Title: Pseudomonas putida Selenide, water dikinase (selD) [P59392]

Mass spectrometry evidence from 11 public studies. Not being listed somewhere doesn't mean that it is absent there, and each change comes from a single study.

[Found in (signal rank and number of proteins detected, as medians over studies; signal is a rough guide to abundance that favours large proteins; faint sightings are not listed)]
cultured cells: no. 1200 of 2000 (11 studies, middle half 900 to 1300)

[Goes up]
24 h vs 8 h in deepwell plates [Pseudomonas putida KT2440 engineered strain 2595]: 1.6x (n=3)
24 h vs 8 h in tubes [Pseudomonas putida KT2440 engineered strain 2595]: 1.5x (n=3)